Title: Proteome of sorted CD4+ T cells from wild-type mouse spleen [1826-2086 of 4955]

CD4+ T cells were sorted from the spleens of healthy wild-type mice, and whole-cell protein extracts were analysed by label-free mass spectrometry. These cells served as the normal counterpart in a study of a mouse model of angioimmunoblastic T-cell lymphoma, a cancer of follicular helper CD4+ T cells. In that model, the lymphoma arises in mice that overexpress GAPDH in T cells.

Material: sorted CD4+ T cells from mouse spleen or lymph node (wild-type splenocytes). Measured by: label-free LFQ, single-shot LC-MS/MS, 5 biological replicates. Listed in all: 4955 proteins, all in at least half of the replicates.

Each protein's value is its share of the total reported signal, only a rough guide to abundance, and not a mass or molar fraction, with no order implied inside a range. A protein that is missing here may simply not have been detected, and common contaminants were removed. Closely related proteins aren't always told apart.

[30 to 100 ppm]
Gene name	Description
Aaas	Aladin
Abcf2	ATP-binding cassette sub-family F member 2
Acsl4	Long-chain-fatty-acid--CoA ligase 4
Acss1	Acetyl-coenzyme A synthetase 2-like, mitochondrial
Acss2	Acetyl-coenzyme A synthetase, cytoplasmic
Actbl2	Beta-actin-like protein 2
Acyp1	Acylphosphatase-1
Adgre5	Adhesion G protein-coupled receptor E5
Adi1	Acireductone dioxygenase
Adpgk	ADP-dependent glucokinase
Adrm1	Proteasomal ubiquitin receptor ADRM1
Ahctf1	Protein ELYS
Akr7a2	Aflatoxin B1 aldehyde reductase member 2
Anxa4	Annexin A4
Ap3d1	AP-3 complex subunit delta-1
Appl1	DCC-interacting protein 13-alpha
Arf5	ADP-ribosylation factor 5
Arglu1	Arginine and glutamate-rich protein 1
Arhgap17	Rho GTPase-activating protein 17
Arhgef7	Rho guanine nucleotide exchange factor 7
Arl6ip5	PRA1 family protein 3
Arpc1a	Actin-related protein 2/3 complex subunit 1A
Arpp19	cAMP-regulated phosphoprotein 19
Arrb1	Beta-arrestin-1
Arsb	Arylsulfatase B
Atp6v1f	V-type proton ATPase subunit F
Atp6v1h	V-type proton ATPase subunit H
Babam1	BRISC and BRCA1-A complex member 1
Bag6	Large proline-rich protein BAG6
Camk4	Calcium/calmodulin-dependent protein kinase type IV
Ccdc25	Coiled-coil domain-containing protein 25
Cd2ap	CD2-associated protein
Cd3e	T-cell surface glycoprotein CD3 epsilon chain
Cd44	CD44 antigen
Cd6	T-cell differentiation antigen CD6
Cdk1	Cyclin-dependent kinase 1
Cenpv	Centromere protein V
Ces2c	Acylcarnitine hydrolase
Chtop	Chromatin target of PRMT1 protein
Cops8	COP9 signalosome complex subunit 8
Copz1	Coatomer subunit zeta-1
Cpt2	Carnitine O-palmitoyltransferase 2, mitochondrial
Cul1	Cullin-1
Cul5	Cullin-5
Cutc	Copper homeostasis protein cutC homolog
Cybb	NADPH oxidase 2
Cyth4	Cytohesin-4
D8Ertd738e	Leydig cell tumor 10 kDa protein homolog
Dcaf8	DDB1- and CUL4-associated factor 8
Dcun1d1	DCN1-like protein 1
Ddx27	Probable ATP-dependent RNA helicase DDX27
Ddx47	Probable ATP-dependent RNA helicase DDX47
Dglucy	D-glutamate cyclase, mitochondrial
Dhfr	Dihydrofolate reductase
Dhrs1	Dehydrogenase/reductase SDR family member 1
Dpp9	Dipeptidyl peptidase 9
Dr1	Protein Dr1
Drg1	Developmentally-regulated GTP-binding protein 1
Dut	Deoxyuridine 5'-triphosphate nucleotidohydrolase
Ear6	Ear6 protein
Echdc1	Ethylmalonyl-CoA decarboxylase
Edc3	Enhancer of mRNA-decapping protein 3
Ehd3	EH domain-containing protein 3
Eif2b5	Translation initiation factor eIF2B subunit epsilon
Eif4ebp2	Eukaryotic translation initiation factor 4E-binding protein 2
Elac2	Zinc phosphodiesterase ELAC protein 2
Elp1	Elongator complex protein 1
Elp2	Elongator complex protein 2
Emd	Emerin
Esyt2	Extended synaptotagmin-2
Exosc10	Exosome complex component 10
Exosc8	Exosome complex component RRP43
Fam50a	Protein FAM50A
Fli1	Friend leukemia integration 1 transcription factor
Fnta	Protein farnesyltransferase/geranylgeranyltransferase type-1 subunit alpha
Foxk1	Forkhead box protein K1
Gapvd1	GTPase-activating protein and VPS9 domain-containing protein 1
Gmds	GDP-mannose 4,6 dehydratase
Gmeb2	Glucocorticoid modulatory element-binding protein 2
Gmppa	Mannose-1-phosphate guanylyltransferase regulatory subunit alpha
Gmpr2	GMP reductase 2
Gnl3	Guanine nucleotide-binding protein-like 3
Gnpnat1	Glucosamine 6-phosphate N-acetyltransferase
Golph3	Golgi phosphoprotein 3
Gorasp2	Golgi reassembly-stacking protein 2
Gripap1	GRIP1-associated protein 1
Grn	Progranulin
Gstm1	Glutathione S-transferase Mu 1
Gsto1	Glutathione S-transferase omega-1
Gtpbp1	GTP-binding protein 1
Gusb	Beta-glucuronidase
Hdac7	Histone deacetylase 7
Hgs	Hepatocyte growth factor-regulated tyrosine kinase substrate
Hpf1	Histone PARylation factor 1
Hsbp1	Heat shock factor-binding protein 1
Hsd17b11	Estradiol 17-beta-dehydrogenase 11
Hspa4l	Heat shock 70 kDa protein 4L
Ighv1-61	Ig heavy chain V region 3
Ighv6-6	Immunoglobulin heavy variable 6-6
Igkv1-110	Ig kappa chain V-II region 26-10
Ik	Protein Red
Impdh1	Inosine-5'-monophosphate dehydrogenase 1
Ints1	Integrator complex subunit 1
Ints14	Integrator complex subunit 14
Ints5	Integrator complex subunit 5
Ipo4	Importin-4
Ipo8	Importin-8
Irak4	Interleukin-1 receptor-associated kinase 4
Itgb7	Integrin beta-7
Itsn2	Intersectin-2
Kpna3	Importin subunit alpha-4
Kpna6	Importin subunit alpha-7
Larp1	La-related protein 1
Lig1	DNA ligase 1
Lrch3	DISP complex protein LRCH3
Lrpap1	Alpha-2-macroglobulin receptor-associated protein
Lsm7	U6 snRNA-associated Sm-like protein LSm7
Luc7l	Putative RNA-binding protein Luc7-like 1
Mad1l1	Mitotic spindle assembly checkpoint protein MAD1
Malt1	Mucosa-associated lymphoid tissue lymphoma translocation protein 1 homolog
Man2c1	Alpha-mannosidase 2C1
Manba	Beta-mannosidase
Map4k1	Mitogen-activated protein kinase kinase kinase kinase 1
Mapk3	Mitogen-activated protein kinase 3
Max	Protein max
Mbd2	Methyl-CpG-binding domain protein 2
Mettl3	N(6)-adenosine-methyltransferase catalytic subunit METTL3
Mlec	Malectin
Mogs	Mannosyl-oligosaccharide glucosidase
Morc3	MORC family CW-type zinc finger protein 3
Mrps22	Small ribosomal subunit protein mS22
Msi2	RNA-binding protein Musashi homolog 2
Mtarc2	Mitochondrial amidoxime reducing component 2
Myo5a	Unconventional myosin-Va
Mzb1	Marginal zone B- and B1-cell-specific protein
Nae1	NEDD8-activating enzyme E1 regulatory subunit
Nat10	RNA cytidine acetyltransferase
Naxd	ATP-dependent (S)-NAD(P)H-hydrate dehydratase
Ndufa7	NADH dehydrogenase [ubiquinone] 1 alpha subcomplex subunit 7
Ndufb1	NADH dehydrogenase [ubiquinone] 1 beta subcomplex subunit 1
Necap2	Adaptin ear-binding coat-associated protein 2
Nek9	Serine/threonine-protein kinase Nek9
Nelfb	Negative elongation factor B
Nhlrc2	NHL repeat-containing protein 2
Nip7	60S ribosome subunit biogenesis protein NIP7 homolog
Nmral1	NmrA-like family domain-containing protein 1
Nop2	28S rRNA (cytosine-C(5))-methyltransferase
Nucks1	Nuclear ubiquitous casein and cyclin-dependent kinase substrate 1
Nudcd1	NudC domain-containing protein 1
Nup43	Nucleoporin Nup43
Nup58	Nucleoporin p58/p45
Pacs1	Phosphofurin acidic cluster sorting protein 1
Padi2	Protein-arginine deiminase type-2
Pbdc1	Protein PBDC1
Pccb	Propionyl-CoA carboxylase beta chain, mitochondrial
Pde12	2',5'-phosphodiesterase 12
Pde2a	cGMP-dependent 3',5'-cyclic phosphodiesterase
Pdk3	[Pyruvate dehydrogenase (acetyl-transferring)] kinase isozyme 3, mitochondrial
Pfdn1	Prefoldin subunit 1
Pfdn2	Prefoldin subunit 2
Pfdn5	Prefoldin subunit 5
Pgm3	Phosphoacetylglucosamine mutase
Picalm	Phosphatidylinositol-binding clathrin assembly protein
Pik3r4	Phosphoinositide 3-kinase regulatory subunit 4
Pitpnm1	Membrane-associated phosphatidylinositol transfer protein 1
Plpbp	Pyridoxal phosphate homeostasis protein
Pmpcb	Mitochondrial-processing peptidase subunit beta
Pofut1	GDP-fucose protein O-fucosyltransferase 1
Polr2g	DNA-directed RNA polymerase II subunit RPB7
Polr2i	DNA-directed RNA polymerase II subunit RPB9
Pon2	Serum paraoxonase/arylesterase 2
Ppig	Peptidyl-prolyl cis-trans isomerase G
Ppp1cc	Serine/threonine-protein phosphatase PP1-gamma catalytic subunit
Ppp1r11	E3 ubiquitin-protein ligase PPP1R11
Ppp3r1	Calcineurin subunit B type 1
Ppp4c	Serine/threonine-protein phosphatase 4 catalytic subunit
Pqbp1	Polyglutamine-binding protein 1
Prkca	Protein kinase C alpha type
Prpf3	U4/U6 small nuclear ribonucleoprotein Prp3
Prpsap1	Phosphoribosyl pyrophosphate synthase-associated protein 1
Psmd10	26S proteasome non-ATPase regulatory subunit 10
Ptgr2	Prostaglandin reductase 2
Pts	6-pyruvoyl tetrahydrobiopterin synthase
Pus10	tRNA pseudouridine synthase Pus10
Pycr3	Pyrroline-5-carboxylate reductase 3
Qrich1	Transcriptional regulator QRICH1
Rab8a	Ras-related protein Rab-8A
Rassf5	Ras association domain-containing protein 5
Rbm6	RNA binding motif protein 6
Rbm7	RNA-binding protein 7
Rcn2	Reticulocalbin-2
Rcsd1	CapZ-interacting protein
Rel	Proto-oncogene c-Rel
Rfc2	Replication factor C subunit 2
Rfc4	Replication factor C subunit 4
Rfc5	Replication factor C subunit 5
Rgs14	Regulator of G-protein signaling 14
Ripk3	Receptor-interacting serine/threonine-protein kinase 3
Rnaseh2a	Ribonuclease H2 subunit A
Rngtt	mRNA-capping enzyme
Rpl7l1	Large ribosomal subunit protein uL30-like 1
Rprd2	Regulation of nuclear pre-mRNA domain-containing protein 2
Rrp9	U3 small nucleolar RNA-interacting protein 2
Rsf1	Remodeling and spacing factor 1
Scaf8	SR-related and CTD-associated factor 8
Scrib	Protein scribble homolog
Sdf2l1	Stromal cell-derived factor 2-like protein 1
Sec11a	Signal peptidase complex catalytic subunit SEC11A
Sec16a	Protein transport protein Sec16A
Sec22b	Vesicle-trafficking protein SEC22b
Sec23a	Protein transport protein Sec23A
Serpinb6b	NK13
Sh3glb1	Endophilin-B1
Slc25a1	Tricarboxylate transport protein, mitochondrial
Slc4a1ap	Solute carrier family 4 (anion exchanger), member 1, adaptor protein
Smap2	Stromal membrane-associated protein 2
Smpdl3a	Cyclic GMP-AMP phosphodiesterase SMPDL3A
Sms	Spermine synthase
Ssu72	RNA polymerase II subunit A C-terminal domain phosphatase SSU72
Stim1	Stromal interaction molecule 1
Stk17b	Serine/threonine-protein kinase 17B
Suox	Sulfite oxidase, mitochondrial
Taf5	Transcription initiation factor TFIID subunit 5
Tbc1d1	TBC1 domain family member 1
Tbc1d15	TBC1 domain family member 15
Tbcd	Tubulin-specific chaperone D
Tecpr1	Tectonin beta-propeller repeat-containing protein 1
Tecr	Very-long-chain enoyl-CoA reductase
Tfg	TFG protein
Thoc1	THO complex subunit 1
Thoc3	THO complex subunit 3
Thoc5	THO complex subunit 5 homolog
Thoc6	THO complex subunit 6 homolog
Thumpd2	U6 snRNA (guanine-N(2))-methyltransferase THUMPD2
Tmed10	Transmembrane emp24 domain-containing protein 10
Tmx3	Protein disulfide-isomerase TMX3
Tnfaip8	Tumor necrosis factor alpha-induced protein 8
Tomm70	Mitochondrial import receptor subunit TOM70
Tpd52	Tumor protein D52
Tprg1l	Tumor protein p63-regulated gene 1-like protein
Tradd	Tumor necrosis factor receptor type 1-associated DEATH domain protein
Trbc1	T-cell receptor beta-1 chain C region
Trim33	E3 ubiquitin-protein ligase TRIM33
Tsc22d4	TSC22 domain family protein 4
Tsfm	Elongation factor Ts, mitochondrial
Tubg1/Tubg2	Tubulin gamma-1 chain
Ube3a	Ubiquitin-protein ligase E3A
Ufl1	E3 UFM1-protein ligase 1
Ufm1	Ubiquitin-fold modifier 1
Urod	Uroporphyrinogen decarboxylase
Vcpip1	Deubiquitinating protein VCPIP1
Virma	Protein virilizer homolog
Vps52	Vacuolar protein sorting-associated protein 52 homolog
Wdr26	WD repeat-containing protein 26
Wdr44	WD repeat-containing protein 44
Wipf1	WAS/WASL-interacting protein family member 1
Wtap	Pre-mRNA-splicing regulator WTAP
Yeats4	YEATS domain-containing protein 4
Ylpm1	YLP motif-containing protein 1
Znf22	Zinc finger protein 22
Zpr1	Zinc finger protein ZPR1